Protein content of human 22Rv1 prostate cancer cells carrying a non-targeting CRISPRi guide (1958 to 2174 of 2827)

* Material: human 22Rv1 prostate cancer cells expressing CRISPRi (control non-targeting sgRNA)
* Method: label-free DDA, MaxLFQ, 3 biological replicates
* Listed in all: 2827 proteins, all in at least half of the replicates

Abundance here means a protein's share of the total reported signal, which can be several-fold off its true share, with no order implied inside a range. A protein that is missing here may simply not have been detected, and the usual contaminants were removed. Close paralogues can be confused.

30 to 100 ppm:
Gene name	Accession	Protein
AAAS	Q9NRG9	Aladin
ACTL6B	O94805	Actin-like protein 6B
ADNP	Q9H2P0	Activity-dependent neuroprotector homeobox protein
AKAP12	Q02952	A-kinase anchor protein 12
ALDH16A1	Q8IZ83	Aldehyde dehydrogenase family 16 member A1
AP1G2	O75843	AP-1 complex subunit gamma-like 2
AP3B2	Q13367	AP-3 complex subunit beta-2
APOO	Q9BUR5	MICOS complex subunit MIC26
APOOL	Q6UXV4	MICOS complex subunit MIC27
ATG3	Q9NT62	Ubiquitin-like-conjugating enzyme ATG3
ATP2B1	P20020	Plasma membrane calcium-transporting ATPase 1
ATPAF1	Q5TC12	ATP synthase mitochondrial F1 complex assembly factor 1
BAG1	Q99933	BAG family molecular chaperone regulator 1
BOP1	Q14137	Ribosome biogenesis protein BOP1
CANT1	Q8WVQ1	Soluble calcium-activated nucleotidase 1
CAST	P20810	Calpastatin
CCDC47	Q96A33	PAT complex subunit CCDC47
CCDC51	Q96ER9	Mitochondrial potassium channel
CDC73	Q6P1J9	Parafibromin
CFAP36	Q96G28	Cilia- and flagella-associated protein 36
CFDP1	Q9UEE9	Craniofacial development protein 1
CHCHD5	Q9BSY4	Coiled-coil-helix-coiled-coil-helix domain-containing protein 5
CLGN	O14967	Calmegin
CLMN	Q96JQ2	Calmin
CNOT9	Q92600	CCR4-NOT transcription complex subunit 9
COA4	Q9NYJ1	Cytochrome c oxidase assembly factor 4 homolog, mitochondrial
COPS7A	Q9UBW8	COP9 signalosome complex subunit 7a
CPLX1	O14810	Complexin-1
CPLX2	Q6PUV4	Complexin-2
CPOX	P36551	Oxygen-dependent coproporphyrinogen-III oxidase, mitochondrial
CPSF2	Q9P2I0	Cleavage and polyadenylation specificity factor subunit 2
CRNKL1	Q9BZJ0	Crooked neck-like protein 1
CSTF1	Q05048	Cleavage stimulation factor subunit 1
CSTF2	P33240	Cleavage stimulation factor subunit 2
CTCF	P49711	Transcriptional repressor CTCF
CUL3	Q13618	Cullin-3
DAP3	P51398	Small ribosomal subunit protein mS29
DBN1	Q16643	Drebrin
DCAF13	Q9NV06	DDB1- and CUL4-associated factor 13
DCUN1D1	Q96GG9	DCN1-like protein 1
DDAH2	O95865	Putative hydrolase DDAH2
DDX54	Q8TDD1	ATP-dependent RNA helicase DDX54
DERA	Q9Y315	Deoxyribose-phosphate aldolase
DGKA	P23743	Diacylglycerol kinase alpha
DHTKD1	Q96HY7	2-oxoadipate dehydrogenase complex component E1
DIABLO	Q9NR28	Diablo IAP-binding mitochondrial protein
DNAJC2	Q99543	DnaJ homolog subfamily C member 2
DNAJC7	Q99615	DnaJ homolog subfamily C member 7
DNTTIP2	Q5QJE6	Deoxynucleotidyltransferase terminal-interacting protein 2
DR1	Q01658	Protein Dr1
ECSIT	Q9BQ95	Evolutionarily conserved signaling intermediate in Toll pathway, mitochondrial
EEA1	Q15075	Early endosome antigen 1
EIF2B5	Q13144	Translation initiation factor eIF2B subunit epsilon
EIF2S2	P20042	Eukaryotic translation initiation factor 2 subunit 2
EML3	Q32P44	Echinoderm microtubule-associated protein-like 3
EXOC4	Q96A65	Exocyst complex component 4
EXOSC7	Q15024	Exosome complex component RRP42
FAF2	Q96CS3	FAS-associated factor 2
FAM114A2	Q9NRY5	Protein FAM114A2
FAM98B	Q52LJ0	Protein FAM98B
FANCD2	Q9BXW9	Fanconi anemia group D2 protein
FLAD1	Q8NFF5	FAD synthase
FXR2	P51116	RNA-binding protein FXR2
GABARAPL2	P60520	Gamma-aminobutyric acid receptor-associated protein-like 2
GAMT	Q14353	Guanidinoacetate N-methyltransferase
GBA1	P04062	Lysosomal acid glucosylceramidase
GDAP1	Q8TB36	Ganglioside-induced differentiation-associated protein 1
GEMIN2	O14893	Gem-associated protein 2
GEMIN5	Q8TEQ6	Gem-associated protein 5
GET4	Q7L5D6	Golgi to ER traffic protein 4 homolog
GOLGA3	Q08378	Golgin subfamily A member 3
GON7	Q9BXV9	EKC/KEOPS complex subunit GON7
GOSR1	O95249	Golgi SNAP receptor complex member 1
GPD2	P43304	Glycerol-3-phosphate dehydrogenase, mitochondrial
GSTT1	P30711	Glutathione S-transferase theta-1
GTF2E2	P29084	Transcription initiation factor IIE subunit beta
GTPBP1	O00178	GTP-binding protein 1
HARS2	P49590	Histidine--tRNA ligase, mitochondrial
HDHD2	Q9H0R4	Haloacid dehalogenase-like hydrolase domain-containing protein 2
HEATR1	Q9H583	HEAT repeat-containing protein 1
HEBP1	Q9NRV9	Heme-binding protein 1
HMOX2	P30519	Heme oxygenase 2
HSD17B11	Q8NBQ5	Estradiol 17-beta-dehydrogenase 11
HSPBP1	Q9NZL4	Hsp70-binding protein 1
IMPDH1	P20839	Inosine-5'-monophosphate dehydrogenase 1
INTS3	Q68E01	Integrator complex subunit 3
INTS5	Q6P9B9	Integrator complex subunit 5
IQGAP3	Q86VI3	Ras GTPase-activating-like protein IQGAP3
IRF2BP2	Q7Z5L9	Interferon regulatory factor 2-binding protein 2
KIF11	P52732	Kinesin-like protein KIF11
KIF22	Q14807	Kinesin-like protein KIF22
LAMTOR1	Q6IAA8	Ragulator complex protein LAMTOR1
LARP7	Q4G0J3	La-related protein 7
LEO1	Q8WVC0	RNA polymerase-associated protein LEO1
LGALSL	Q3ZCW2	Galectin-related protein
LIG1	P18858	DNA ligase 1
LRPAP1	P30533	Alpha-2-macroglobulin receptor-associated protein
LSM6	P62312	U6 snRNA-associated Sm-like protein LSm6
LSR	Q86X29	Lipolysis-stimulated lipoprotein receptor
MAP2K3	P46734	Dual specificity mitogen-activated protein kinase kinase 3
MAPK3	P27361	Mitogen-activated protein kinase 3
MBD3	O95983	Methyl-CpG-binding domain protein 3
MEPCE	Q7L2J0	7SK snRNA methylphosphate capping enzyme
MESD	Q14696	LRP chaperone MESD
MFAP1	P55081	Microfibrillar-associated protein 1
MLF2	Q15773	Myeloid leukemia factor 2
MON2	Q7Z3U7	Protein MON2 homolog
MORF4L1	Q9UBU8	Mortality factor 4-like protein 1
MORF4L2	Q15014	Mortality factor 4-like protein 2
MPHOSPH8	Q99549	M-phase phosphoprotein 8
MPST	P25325	3-mercaptopyruvate sulfurtransferase
MRPL37	Q9BZE1	Large ribosomal subunit protein mL37
MRPL58	Q14197	Large ribosomal subunit protein mL62
MRPL9	Q9BYD2	Large ribosomal subunit protein bL9m
MRPS18B	Q9Y676	Small ribosomal subunit protein mS40
MRPS25	P82663	Small ribosomal subunit protein mS25
MRRF	Q96E11	Ribosome-recycling factor, mitochondrial
MTX1	Q13505	Metaxin-1
MYO18A	Q92614	Unconventional myosin-XVIIIa
MYO1A	Q9UBC5	Unconventional myosin-Ia
NAE1	Q13564	NEDD8-activating enzyme E1 regulatory subunit
NAPB	Q9H115	Beta-soluble NSF attachment protein
NCAPH	Q15003	Condensin complex subunit 2
NDUFA12	Q9UI09	NADH dehydrogenase [ubiquinone] 1 alpha subcomplex subunit 12
NDUFA2	O43678	NADH dehydrogenase [ubiquinone] 1 alpha subcomplex subunit 2
NDUFS4	O43181	NADH dehydrogenase [ubiquinone] iron-sulfur protein 4, mitochondrial
NDUFS8	O00217	NADH dehydrogenase [ubiquinone] iron-sulfur protein 8, mitochondrial
NELFB	Q8WX92	Negative elongation factor B
NELFCD	Q8IXH7	Negative elongation factor C/D
NENF	Q9UMX5	Neudesin
NIP7	Q9Y221	60S ribosome subunit biogenesis protein NIP7 homolog
NLN	Q9BYT8	Neurolysin, mitochondrial
NOC4L	Q9BVI4	Nucleolar complex protein 4 homolog
NOL9	Q5SY16	Polynucleotide 5'-hydroxyl-kinase NOL9
NPC2	P61916	NPC intracellular cholesterol transporter 2
NPLOC4	Q8TAT6	Nuclear protein localization protein 4 homolog
NRAS	P01111	GTPase NRas
NSA2	O95478	Ribosome biogenesis protein NSA2 homolog
NUDCD2	Q8WVJ2	NudC domain-containing protein 2
NUP205	Q92621	Nuclear pore complex protein Nup205
P4HTM	Q9NXG6	Transmembrane prolyl 4-hydroxylase
PAFAH1B1	P43034	Platelet-activating factor acetylhydrolase IB subunit beta
PARN	O95453	Poly(A)-specific ribonuclease PARN
PBRM1	Q86U86	Protein polybromo-1
PCGF2	P35227	Polycomb group RING finger protein 2
PDPR	Q8NCN5	Pyruvate dehydrogenase phosphatase regulatory subunit, mitochondrial
PES1	O00541	Pescadillo homolog
PEX14	O75381	Peroxisomal membrane protein PEX14
PFKP	Q01813	ATP-dependent 6-phosphofructokinase, platelet type
PIR	O00625	Pirin
PLEKHF2	Q9H8W4	Pleckstrin homology domain-containing family F member 2
POLD1	P28340	DNA polymerase delta catalytic subunit
POLD2	P49005	DNA polymerase delta subunit 2
POLDIP3	Q9BY77	Polymerase delta-interacting protein 3
POLR3A	O14802	DNA-directed RNA polymerase III subunit RPC1
PPP1R13L	Q8WUF5	RelA-associated inhibitor
PPP3R1	P63098	Calcineurin subunit B type 1
PRKRA	O75569	Interferon-inducible double-stranded RNA-dependent protein kinase activator A
PUM1	Q14671	Pumilio homolog 1
PYGB	P11216	Glycogen phosphorylase, brain form
QRICH1	Q2TAL8	Transcriptional regulator QRICH1
RAB1A	P62820	Ras-related protein Rab-1A
RAB4A	P20338	Ras-related protein Rab-4A
RB1	P06400	Retinoblastoma-associated protein
RBM10	P98175	RNA-binding protein 10
REPS1	Q96D71	RalBP1-associated Eps domain-containing protein 1
RMDN3	Q96TC7	Regulator of microtubule dynamics protein 3
RNASEH2B	Q5TBB1	Ribonuclease H2 subunit B
RPAP3	Q9H6T3	RNA polymerase II-associated protein 3
RRP9	O43818	U3 small nucleolar RNA-interacting protein 2
RTKN	Q9BST9	Rhotekin
RTN4IP1	Q8WWV3	NAD(P)H oxidoreductase RTN4IP1, mitochondrial
SAMHD1	Q9Y3Z3	Deoxynucleoside triphosphate triphosphohydrolase SAMHD1
SARS2	Q9NP81	Serine--tRNA ligase, mitochondrial
SBNO1	A3KN83	Protein strawberry notch homolog 1
SCO2	O43819	Protein SCO2 homolog, mitochondrial
SEC24D	O94855	Protein transport protein Sec24D
SEC31A	O94979	Protein transport protein Sec31A
SEC63	Q9UGP8	Translocation protein SEC63 homolog
SEL1L	Q9UBV2	Protein sel-1 homolog 1
SH3BGRL	O75368	Adapter SH3BGRL
SHC1	P29353	SHC-transforming protein 1
SHTN1	A0MZ66	Shootin-1
SLC27A4	Q6P1M0	Long-chain fatty acid transport protein 4
SLC9A1	P19634	Sodium/hydrogen exchanger 1
SMARCA4	P51532	SWI/SNF-related matrix-associated actin-dependent regulator of chromatin subfamily A member 4
SMARCE1	Q969G3	SWI/SNF-related matrix-associated actin-dependent regulator of chromatin subfamily E member 1
SMNDC1	O75940	Survival of motor neuron-related-splicing factor 30
SNW1	Q13573	SNW domain-containing protein 1
SNX27	Q96L92	Sorting nexin-27
SPAG9	O60271	C-Jun-amino-terminal kinase-interacting protein 4
SSH3	Q8TE77	Protein phosphatase Slingshot homolog 3
STEAP1	Q9UHE8	STEAP1 protein
STEAP2	Q8NFT2	Metalloreductase STEAP2
STRBP	Q96SI9	Spermatid perinuclear RNA-binding protein
SUPV3L1	Q8IYB8	ATP-dependent RNA helicase SUPV3L1, mitochondrial
SYAP1	Q96A49	Synapse-associated protein 1
TCAF1	Q9Y4C2	TRPM8 channel-associated factor 1
TCF25	Q9BQ70	Ribosome quality control complex subunit TCF25
TEX264	Q9Y6I9	Testis-expressed protein 264
TMA16	Q96EY4	Translation machinery-associated protein 16
TMBIM6	P55061	Bax inhibitor 1
TP53BP1	Q12888	TP53-binding protein 1
TPRKB	Q9Y3C4	EKC/KEOPS complex subunit TPRKB
TRMT6	Q9UJA5	tRNA (adenine(58)-N(1))-methyltransferase non-catalytic subunit TRM6
TRRAP	Q9Y4A5	Transformation/transcription domain-associated protein
TST	Q16762	Thiosulfate sulfurtransferase
UBXN7	O94888	UBX domain-containing protein 7
USP54	Q70EL1	Ubiquitin carboxyl-terminal hydrolase 54
UTP14A	Q9BVJ6	U3 small nucleolar RNA-associated protein 14 homolog A
UTP15	Q8TED0	U3 small nucleolar RNA-associated protein 15 homolog
UTP18	Q9Y5J1	U3 small nucleolar RNA-associated protein 18 homolog
VTA1	Q9NP79	Vacuolar protein sorting-associated protein VTA1 homolog
WAC	Q9BTA9	WW domain-containing adapter protein with coiled-coil
WDR75	Q8IWA0	WD repeat-containing protein 75
XAB2	Q9HCS7	Pre-mRNA-splicing factor SYF1
ZCCHC8	Q6NZY4	Zinc finger CCHC domain-containing protein 8